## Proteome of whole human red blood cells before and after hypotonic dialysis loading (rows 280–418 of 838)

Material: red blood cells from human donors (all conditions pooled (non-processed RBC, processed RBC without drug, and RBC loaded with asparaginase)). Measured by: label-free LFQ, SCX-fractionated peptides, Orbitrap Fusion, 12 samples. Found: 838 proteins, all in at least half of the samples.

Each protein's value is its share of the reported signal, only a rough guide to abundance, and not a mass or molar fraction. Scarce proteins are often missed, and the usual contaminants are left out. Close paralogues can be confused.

{"rank": 280, "gene": "SLC29A1", "accession": "Q99808", "protein name": "Equilibrative nucleoside transporter 1", "share (ppm)": 57, "found in": "12/12"}
{"rank": 281, "gene": "PSMD12", "accession": "O00232", "protein name": "26S proteasome non-ATPase regulatory subunit 12", "share (ppm)": 57, "found in": "12/12"}
{"rank": 282, "gene": "RUVBL1", "accession": "Q9Y265", "protein name": "RuvB-like 1", "share (ppm)": 56, "found in": "12/12"}
{"rank": 283, "gene": "PSMD13", "accession": "Q9UNM6", "protein name": "26S proteasome non-ATPase regulatory subunit 13", "share (ppm)": 56, "found in": "12/12"}
{"rank": 284, "gene": "ABCB6", "accession": "Q9NP58", "protein name": "ATP-binding cassette sub-family B member 6", "share (ppm)": 56, "found in": "12/12"}
{"rank": 285, "gene": "RAC1/RAC3/RAC2", "accession": "P63000", "protein name": "Ras-related C3 botulinum toxin substrate 1", "share (ppm)": 56, "found in": "12/12"}
{"rank": 286, "gene": "PGLS", "accession": "O95336", "protein name": "6-phosphogluconolactonase", "share (ppm)": 56, "found in": "12/12"}
{"rank": 287, "gene": "BROX", "accession": "Q5VW32", "protein name": "BRO1 domain-containing protein BROX", "share (ppm)": 55, "found in": "12/12"}
{"rank": 288, "gene": "GPS1", "accession": "Q13098", "protein name": "COP9 signalosome complex subunit 1", "share (ppm)": 55, "found in": "12/12"}
{"rank": 289, "gene": "UBE2K", "accession": "P61086", "protein name": "Ubiquitin-conjugating enzyme E2 K", "share (ppm)": 55, "found in": "12/12"}
{"rank": 290, "gene": "ACTR1A", "accession": "P61163", "protein name": "Alpha-centractin", "share (ppm)": 55, "found in": "12/12"}
{"rank": 291, "gene": "RAB5B", "accession": "P61020", "protein name": "Ras-related protein Rab-5B", "share (ppm)": 55, "found in": "12/12"}
{"rank": 292, "gene": "CARHSP1", "accession": "Q9Y2V2", "protein name": "Calcium-regulated heat-stable protein 1", "share (ppm)": 54, "found in": "12/12"}
{"rank": 293, "gene": "WBP2", "accession": "Q969T9", "protein name": "WW domain-binding protein 2", "share (ppm)": 54, "found in": "12/12"}
{"rank": 294, "gene": "AP2A1", "accession": "O95782", "protein name": "AP-2 complex subunit alpha-1", "share (ppm)": 54, "found in": "12/12"}
{"rank": 295, "gene": "PSMD6", "accession": "Q15008", "protein name": "26S proteasome non-ATPase regulatory subunit 6", "share (ppm)": 54, "found in": "12/12"}
{"rank": 296, "gene": "ATP6V1A", "accession": "P38606", "protein name": "V-type proton ATPase catalytic subunit A", "share (ppm)": 53, "found in": "12/12"}
{"rank": 297, "gene": "DIAPH1", "accession": "O60610", "protein name": "Protein diaphanous homolog 1", "share (ppm)": 52, "found in": "12/12"}
{"rank": 298, "gene": "RAB10", "accession": "P61026", "protein name": "Ras-related protein Rab-10", "share (ppm)": 52, "found in": "12/12"}
{"rank": 299, "gene": "CMBL", "accession": "Q96DG6", "protein name": "Carboxymethylenebutenolidase homolog", "share (ppm)": 51, "found in": "12/12"}
{"rank": 300, "gene": "PITPNA", "accession": "Q00169", "protein name": "Phosphatidylinositol transfer protein alpha isoform", "share (ppm)": 51, "found in": "12/12"}
{"rank": 301, "gene": "CUL1", "accession": "Q13616", "protein name": "Cullin-1", "share (ppm)": 51, "found in": "12/12"}
{"rank": 302, "gene": "PPME1", "accession": "Q9Y570", "protein name": "Protein phosphatase methylesterase 1", "share (ppm)": 51, "found in": "12/12"}
{"rank": 303, "gene": "DNAJB2", "accession": "P25686", "protein name": "DnaJ homolog subfamily B member 2", "share (ppm)": 50, "found in": "12/12"}
{"rank": 304, "gene": "LASP1", "accession": "Q14847", "protein name": "LIM and SH3 domain protein 1", "share (ppm)": 50, "found in": "12/12"}
{"rank": 305, "gene": "GLIPR2", "accession": "Q9H4G4", "protein name": "Golgi-associated plant pathogenesis-related protein 1", "share (ppm)": 49, "found in": "12/12"}
{"rank": 306, "gene": "PFAS", "accession": "O15067", "protein name": "Phosphoribosylformylglycinamidine synthase", "share (ppm)": 49, "found in": "12/12"}
{"rank": 307, "gene": "FDPS", "accession": "P14324", "protein name": "Farnesyl pyrophosphate synthase", "share (ppm)": 49, "found in": "12/12"}
{"rank": 308, "gene": "OTUB1", "accession": "Q96FW1", "protein name": "Ubiquitin thioesterase OTUB1", "share (ppm)": 49, "found in": "12/12"}
{"rank": 309, "gene": "RAB1B", "accession": "Q9H0U4", "protein name": "Ras-related protein Rab-1B", "share (ppm)": 49, "found in": "12/12"}
{"rank": 310, "gene": "QDPR", "accession": "P09417", "protein name": "Dihydropteridine reductase", "share (ppm)": 48, "found in": "12/12"}
{"rank": 311, "gene": "CAPZA2", "accession": "P47755", "protein name": "F-actin-capping protein subunit alpha-2", "share (ppm)": 48, "found in": "12/12"}
{"rank": 312, "gene": "VTA1", "accession": "Q9NP79", "protein name": "Vacuolar protein sorting-associated protein VTA1 homolog", "share (ppm)": 47, "found in": "12/12"}
{"rank": 313, "gene": "SORD", "accession": "Q00796", "protein name": "Sorbitol dehydrogenase", "share (ppm)": 47, "found in": "12/12"}
{"rank": 314, "gene": "BLMH", "accession": "Q13867", "protein name": "Bleomycin hydrolase", "share (ppm)": 47, "found in": "12/12"}
{"rank": 315, "gene": "CYB5R3", "accession": "P00387", "protein name": "NADH-cytochrome b5 reductase 3", "share (ppm)": 47, "found in": "12/12"}
{"rank": 316, "gene": "WNK1", "accession": "Q9H4A3", "protein name": "Serine/threonine-protein kinase WNK1", "share (ppm)": 46, "found in": "12/12"}
{"rank": 317, "gene": "LANCL1", "accession": "O43813", "protein name": "Glutathione S-transferase LANCL1", "share (ppm)": 46, "found in": "12/12"}
{"rank": 318, "gene": "DCTN1", "accession": "Q14203", "protein name": "Dynactin subunit 1", "share (ppm)": 45, "found in": "12/12"}
{"rank": 319, "gene": "AQP1", "accession": "P29972", "protein name": "Aquaporin-1", "share (ppm)": 45, "found in": "11/12"}
{"rank": 320, "gene": "PPP1R7", "accession": "Q15435", "protein name": "Protein phosphatase 1 regulatory subunit 7", "share (ppm)": 45, "found in": "12/12"}
{"rank": 321, "gene": "WDR1", "accession": "O75083", "protein name": "WD repeat-containing protein 1", "share (ppm)": 44, "found in": "12/12"}
{"rank": 322, "gene": "ENO2", "accession": "P09104", "protein name": "Gamma-enolase", "share (ppm)": 44, "found in": "12/12"}
{"rank": 323, "gene": "COPS2", "accession": "P61201", "protein name": "COP9 signalosome complex subunit 2", "share (ppm)": 44, "found in": "12/12"}
{"rank": 324, "gene": "COPS5", "accession": "Q92905", "protein name": "COP9 signalosome complex subunit 5", "share (ppm)": 43, "found in": "12/12"}
{"rank": 325, "gene": "SERPINB1", "accession": "P30740", "protein name": "Leukocyte elastase inhibitor", "share (ppm)": 43, "found in": "12/12"}
{"rank": 326, "gene": "TANGO2", "accession": "Q6ICL3", "protein name": "Transport and Golgi organization protein 2 homolog", "share (ppm)": 43, "found in": "12/12"}
{"rank": 327, "gene": "HSP90AB1", "accession": "P08238", "protein name": "Heat shock protein HSP 90-beta", "share (ppm)": 43, "found in": "12/12"}
{"rank": 328, "gene": "CARM1", "accession": "Q86X55", "protein name": "Histone-arginine methyltransferase CARM1", "share (ppm)": 42, "found in": "12/12"}
{"rank": 329, "gene": "TSN", "accession": "Q15631", "protein name": "Translin", "share (ppm)": 42, "found in": "12/12"}
{"rank": 330, "gene": "FASN", "accession": "P49327", "protein name": "Fatty acid synthase", "share (ppm)": 41, "found in": "12/12"}
{"rank": 331, "gene": "CNP", "accession": "P09543", "protein name": "2',3'-cyclic-nucleotide 3'-phosphodiesterase", "share (ppm)": 41, "found in": "12/12"}
{"rank": 332, "gene": "ARHGDIA", "accession": "P52565", "protein name": "Rho GDP-dissociation inhibitor 1", "share (ppm)": 41, "found in": "11/12"}
{"rank": 333, "gene": "DNAJB1", "accession": "P25685", "protein name": "DnaJ homolog subfamily B member 1", "share (ppm)": 40, "found in": "12/12"}
{"rank": 334, "gene": "PSMD4", "accession": "P55036", "protein name": "26S proteasome non-ATPase regulatory subunit 4", "share (ppm)": 40, "found in": "12/12"}
{"rank": 335, "gene": "NME2", "accession": "P22392", "protein name": "Nucleoside diphosphate kinase B", "share (ppm)": 40, "found in": "12/12"}
{"rank": 336, "gene": "BSG", "accession": "P35613", "protein name": "Basigin", "share (ppm)": 40, "found in": "12/12"}
{"rank": 337, "gene": "SEC14L4", "accession": "Q9UDX3", "protein name": "SEC14-like protein 4", "share (ppm)": 40, "found in": "12/12"}
{"rank": 338, "gene": "CMPK1", "accession": "P30085", "protein name": "UMP-CMP kinase", "share (ppm)": 40, "found in": "12/12"}
{"rank": 339, "gene": "FAH", "accession": "P16930", "protein name": "Fumarylacetoacetase", "share (ppm)": 39, "found in": "12/12"}
{"rank": 340, "gene": "IDE", "accession": "P14735", "protein name": "Insulin-degrading enzyme", "share (ppm)": 38, "found in": "12/12"}
{"rank": 341, "gene": "LZIC", "accession": "Q8WZA0", "protein name": "Protein LZIC", "share (ppm)": 38, "found in": "12/12"}
{"rank": 342, "gene": "PFKM", "accession": "P08237", "protein name": "ATP-dependent 6-phosphofructokinase, muscle type", "share (ppm)": 37, "found in": "12/12"}
{"rank": 343, "gene": "NUDT5", "accession": "Q9UKK9", "protein name": "ADP-sugar pyrophosphatase", "share (ppm)": 37, "found in": "12/12"}
{"rank": 344, "gene": "FABP5", "accession": "Q01469", "protein name": "Fatty acid-binding protein 5", "share (ppm)": 37, "found in": "12/12"}
{"rank": 345, "gene": "TUBB4B/TUBB4A/TUBB", "accession": "P68371", "protein name": "Tubulin beta-4B chain", "share (ppm)": 37, "found in": "7/12"}
{"rank": 346, "gene": "DERA", "accession": "Q9Y315", "protein name": "Deoxyribose-phosphate aldolase", "share (ppm)": 36, "found in": "12/12"}
{"rank": 347, "gene": "GMFB", "accession": "P60983", "protein name": "Glia maturation factor beta", "share (ppm)": 36, "found in": "12/12"}
{"rank": 348, "gene": "TXNRD1", "accession": "Q16881", "protein name": "Thioredoxin reductase 1, cytoplasmic", "share (ppm)": 36, "found in": "12/12"}
{"rank": 349, "gene": "RAB5C", "accession": "P51148", "protein name": "Ras-related protein Rab-5C", "share (ppm)": 36, "found in": "12/12"}
{"rank": 350, "gene": "PLIN3", "accession": "O60664", "protein name": "Perilipin-3", "share (ppm)": 36, "found in": "12/12"}
{"rank": 351, "gene": "SCFD1", "accession": "Q8WVM8", "protein name": "Sec1 family domain-containing protein 1", "share (ppm)": 36, "found in": "12/12"}
{"rank": 352, "gene": "CUL2", "accession": "Q13617", "protein name": "Cullin-2", "share (ppm)": 36, "found in": "12/12"}
{"rank": 353, "gene": "FKBP1A", "accession": "P62942", "protein name": "Peptidyl-prolyl cis-trans isomerase FKBP1A", "share (ppm)": 35, "found in": "11/12"}
{"rank": 354, "gene": "HUWE1", "accession": "Q7Z6Z7", "protein name": "E3 ubiquitin-protein ligase HUWE1", "share (ppm)": 35, "found in": "12/12"}
{"rank": 355, "gene": "MAPRE1", "accession": "Q15691", "protein name": "Microtubule-associated protein RP/EB family member 1", "share (ppm)": 34, "found in": "12/12"}
{"rank": 356, "gene": "EZR", "accession": "P15311", "protein name": "Ezrin", "share (ppm)": 34, "found in": "12/12"}
{"rank": 357, "gene": "PGP", "accession": "A6NDG6", "protein name": "Glycerol-3-phosphate phosphatase", "share (ppm)": 34, "found in": "12/12"}
{"rank": 358, "gene": "ATP6V1B2", "accession": "P21281", "protein name": "V-type proton ATPase subunit B, brain isoform", "share (ppm)": 34, "found in": "12/12"}
{"rank": 359, "gene": "PPP2CA", "accession": "P67775", "protein name": "Serine/threonine-protein phosphatase 2A catalytic subunit alpha isoform", "share (ppm)": 33, "found in": "12/12"}
{"rank": 360, "gene": "C9orf40", "accession": "Q8IXQ3", "protein name": "Uncharacterized protein C9orf40", "share (ppm)": 33, "found in": "12/12"}
{"rank": 361, "gene": "YARS1", "accession": "P54577", "protein name": "Tyrosine--tRNA ligase, cytoplasmic", "share (ppm)": 33, "found in": "12/12"}
{"rank": 362, "gene": "FERMT3", "accession": "Q86UX7", "protein name": "Fermitin family homolog 3", "share (ppm)": 33, "found in": "12/12"}
{"rank": 363, "gene": "DNPH1", "accession": "O43598", "protein name": "5-hydroxymethyl-dUMP N-hydrolase", "share (ppm)": 33, "found in": "12/12"}
{"rank": 364, "gene": "ADH5", "accession": "P11766", "protein name": "Alcohol dehydrogenase class-3", "share (ppm)": 32, "found in": "12/12"}
{"rank": 365, "gene": "DCUN1D1", "accession": "Q96GG9", "protein name": "DCN1-like protein 1", "share (ppm)": 32, "found in": "12/12"}
{"rank": 366, "gene": "CDC37", "accession": "Q16543", "protein name": "Hsp90 co-chaperone Cdc37", "share (ppm)": 32, "found in": "12/12"}
{"rank": 367, "gene": "WARS1", "accession": "P23381", "protein name": "Tryptophan--tRNA ligase, cytoplasmic", "share (ppm)": 32, "found in": "12/12"}
{"rank": 368, "gene": "BCAM", "accession": "P50895", "protein name": "Basal cell adhesion molecule", "share (ppm)": 31, "found in": "12/12"}
{"rank": 369, "gene": "MAPK1", "accession": "P28482", "protein name": "Mitogen-activated protein kinase 1", "share (ppm)": 31, "found in": "12/12"}
{"rank": 370, "gene": "TMX1", "accession": "Q9H3N1", "protein name": "Thioredoxin-related transmembrane protein 1", "share (ppm)": 31, "found in": "6/12"}
{"rank": 371, "gene": "FAM114A2", "accession": "Q9NRY5", "protein name": "Protein FAM114A2", "share (ppm)": 30, "found in": "12/12"}
{"rank": 372, "gene": "PTGES3", "accession": "Q15185", "protein name": "Prostaglandin E synthase 3", "share (ppm)": 30, "found in": "12/12"}
{"rank": 373, "gene": "CSE1L", "accession": "P55060", "protein name": "Exportin-2", "share (ppm)": 30, "found in": "12/12"}
{"rank": 374, "gene": "FKBP4", "accession": "Q02790", "protein name": "Peptidyl-prolyl cis-trans isomerase FKBP4", "share (ppm)": 30, "found in": "12/12"}
{"rank": 375, "gene": "HNRNPK", "accession": "P61978", "protein name": "Heterogeneous nuclear ribonucleoprotein K", "share (ppm)": 29, "found in": "12/12"}
{"rank": 376, "gene": "ADK", "accession": "P55263", "protein name": "Adenosine kinase", "share (ppm)": 29, "found in": "12/12"}
{"rank": 377, "gene": "FN3KRP", "accession": "Q9HA64", "protein name": "Ketosamine-3-kinase", "share (ppm)": 29, "found in": "12/12"}
{"rank": 378, "gene": "CPPED1", "accession": "Q9BRF8", "protein name": "Serine/threonine-protein phosphatase CPPED1", "share (ppm)": 29, "found in": "12/12"}
{"rank": 379, "gene": "ATP6V1E1", "accession": "P36543", "protein name": "V-type proton ATPase subunit E 1", "share (ppm)": 29, "found in": "11/12"}
{"rank": 380, "gene": "DNAJA4", "accession": "Q8WW22", "protein name": "DnaJ homolog subfamily A member 4", "share (ppm)": 29, "found in": "12/12"}
{"rank": 381, "gene": "ARHGAP1", "accession": "Q07960", "protein name": "Rho GTPase-activating protein 1", "share (ppm)": 29, "found in": "12/12"}
{"rank": 382, "gene": "EIF2S1", "accession": "P05198", "protein name": "Eukaryotic translation initiation factor 2 subunit 1", "share (ppm)": 28, "found in": "12/12"}
{"rank": 383, "gene": "PSMD7", "accession": "P51665", "protein name": "26S proteasome non-ATPase regulatory subunit 7", "share (ppm)": 28, "found in": "12/12"}
{"rank": 384, "gene": "HBM", "accession": "Q6B0K9", "protein name": "Hemoglobin subunit mu", "share (ppm)": 28, "found in": "12/12"}
{"rank": 385, "gene": "NIF3L1", "accession": "Q9GZT8", "protein name": "NIF3-like protein 1", "share (ppm)": 28, "found in": "12/12"}
{"rank": 386, "gene": "NAP1L1", "accession": "P55209", "protein name": "Nucleosome assembly protein 1-like 1", "share (ppm)": 27, "found in": "12/12"}
{"rank": 387, "gene": "RAB21", "accession": "Q9UL25", "protein name": "Ras-related protein Rab-21", "share (ppm)": 27, "found in": "12/12"}
{"rank": 388, "gene": "TPM1", "accession": "P09493", "protein name": "Tropomyosin alpha-1 chain", "share (ppm)": 27, "found in": "11/12"}
{"rank": 389, "gene": "IST1", "accession": "P53990", "protein name": "IST1 homolog", "share (ppm)": 27, "found in": "12/12"}
{"rank": 390, "gene": "GDI1", "accession": "P31150", "protein name": "Rab GDP dissociation inhibitor alpha", "share (ppm)": 27, "found in": "12/12"}
{"rank": 391, "gene": "PRDX5", "accession": "P30044", "protein name": "Peroxiredoxin-5, mitochondrial", "share (ppm)": 27, "found in": "12/12"}
{"rank": 392, "gene": "HDGF", "accession": "P51858", "protein name": "Hepatoma-derived growth factor", "share (ppm)": 26, "found in": "12/12"}
{"rank": 393, "gene": "PSMD10", "accession": "O75832", "protein name": "26S proteasome non-ATPase regulatory subunit 10", "share (ppm)": 26, "found in": "12/12"}
{"rank": 394, "gene": "RANGAP1", "accession": "P46060", "protein name": "Ran GTPase-activating protein 1", "share (ppm)": 26, "found in": "12/12"}
{"rank": 395, "gene": "PDXP", "accession": "Q96GD0", "protein name": "Chronophin", "share (ppm)": 26, "found in": "12/12"}
{"rank": 396, "gene": "EIF6", "accession": "P56537", "protein name": "Eukaryotic translation initiation factor 6", "share (ppm)": 26, "found in": "12/12"}
{"rank": 397, "gene": "RHOA/RHOC", "accession": "P61586", "protein name": "Transforming protein RhoA", "share (ppm)": 26, "found in": "12/12"}
{"rank": 398, "gene": "RFESD", "accession": "Q8TAC1", "protein name": "Rieske domain-containing protein", "share (ppm)": 25, "found in": "12/12"}
{"rank": 399, "gene": "DBNL", "accession": "Q9UJU6", "protein name": "Drebrin-like protein", "share (ppm)": 25, "found in": "12/12"}
{"rank": 400, "gene": "DTYMK", "accession": "P23919", "protein name": "Thymidylate kinase", "share (ppm)": 25, "found in": "9/12"}
{"rank": 401, "gene": "CHMP4A", "accession": "Q9BY43", "protein name": "Charged multivesicular body protein 4a", "share (ppm)": 25, "found in": "12/12"}
{"rank": 402, "gene": "GUK1", "accession": "Q16774", "protein name": "Guanylate kinase", "share (ppm)": 24, "found in": "12/12"}
{"rank": 403, "gene": "RAB11B/RAB11A", "accession": "Q15907", "protein name": "Ras-related protein Rab-11B", "share (ppm)": 24, "found in": "12/12"}
{"rank": 404, "gene": "PHPT1", "accession": "Q9NRX4", "protein name": "14 kDa phosphohistidine phosphatase", "share (ppm)": 24, "found in": "12/12"}
{"rank": 405, "gene": "GRHPR", "accession": "Q9UBQ7", "protein name": "Glyoxylate reductase/hydroxypyruvate reductase", "share (ppm)": 24, "found in": "12/12"}
{"rank": 406, "gene": "UROD", "accession": "P06132", "protein name": "Uroporphyrinogen decarboxylase", "share (ppm)": 24, "found in": "12/12"}
{"rank": 407, "gene": "AP2M1", "accession": "Q96CW1", "protein name": "AP-2 complex subunit mu", "share (ppm)": 24, "found in": "12/12"}
{"rank": 408, "gene": "EIF1AY/EIF1AX", "accession": "O14602", "protein name": "Eukaryotic translation initiation factor 1A, Y-chromosomal", "share (ppm)": 24, "found in": "12/12"}
{"rank": 409, "gene": "RAD23B", "accession": "P54727", "protein name": "UV excision repair protein RAD23 homolog B", "share (ppm)": 24, "found in": "12/12"}
{"rank": 410, "gene": "PAFAH1B2", "accession": "P68402", "protein name": "Platelet-activating factor acetylhydrolase IB subunit alpha2", "share (ppm)": 24, "found in": "12/12"}
{"rank": 411, "gene": "DARS1", "accession": "P14868", "protein name": "Aspartate--tRNA ligase, cytoplasmic", "share (ppm)": 24, "found in": "12/12"}
{"rank": 412, "gene": "UBE2V2", "accession": "Q15819", "protein name": "Ubiquitin-conjugating enzyme E2 variant 2", "share (ppm)": 23, "found in": "12/12"}
{"rank": 413, "gene": "P4HB", "accession": "P07237", "protein name": "Protein disulfide-isomerase", "share (ppm)": 23, "found in": "12/12"}
{"rank": 414, "gene": "COPS7B", "accession": "Q9H9Q2", "protein name": "COP9 signalosome complex subunit 7b", "share (ppm)": 23, "found in": "12/12"}
{"rank": 415, "gene": "PSMD14", "accession": "O00487", "protein name": "26S proteasome non-ATPase regulatory subunit 14", "share (ppm)": 23, "found in": "12/12"}
{"rank": 416, "gene": "PYCR3", "accession": "Q53H96", "protein name": "Pyrroline-5-carboxylate reductase 3", "share (ppm)": 23, "found in": "11/12"}
{"rank": 417, "gene": "UBE2M", "accession": "P61081", "protein name": "NEDD8-conjugating enzyme Ubc12", "share (ppm)": 23, "found in": "12/12"}
{"rank": 418, "gene": "HBZ", "accession": "P02008", "protein name": "Hemoglobin subunit zeta", "share (ppm)": 23, "found in": "6/12"}